Cpxm1 – Probable carboxypeptidase X1, Mus musculus

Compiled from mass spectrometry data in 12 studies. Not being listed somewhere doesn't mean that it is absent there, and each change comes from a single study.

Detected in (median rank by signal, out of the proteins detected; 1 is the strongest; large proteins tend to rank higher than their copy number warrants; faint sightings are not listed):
lung fibroblasts; rank 1200 of 7100 (1 study)
tendon; rank 1500 of 2300 (1 study)
aorta; rank 2900 of 4600 (2 studies, 2600 to 3100)
thoracic aorta; rank 4000 of 7900 (1 study)
ovary; rank 4900 of 7900 (1 study)

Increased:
bleomycin (21 days) vs PBS, in wild type [lung of adult C57BL/6J mice]: 1.6× (n=3)
32 °C vs 37 °C, both in 350 mOsm/l medium [quiescent primary lung fibroblasts from mice, grown to confluence in culture]: 2.4× (n=2)
Pkp2 conditional knockout vs control [right ventricle of mice]: 2.3× (n=5)
imiquimod with vehicle gel vs vehicle gel only [back skin of adult mice]: 4.1× (n=6)
smooth muscle-specific LRP1 knockout vs wild type [superior mesenteric artery of 14-week-old mice]: quantified only in LRP1 knockout (n=4)
human aromatase overexpression (AROM+) vs wild type [testis of 11-month-old male mice]: quantified only in AROM+ (n=3)

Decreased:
adenine-induced chronic kidney disease vs control diet, both vehicle-treated [tibial cortical bone of adult male C57BL/6JCrl mice with bone marrow removed]: 1.9× (n=5)
Adh5 knockout vs wild type, both bleomycin-treated [lung of adult C57BL/6J mice]: 1.4× (n=3)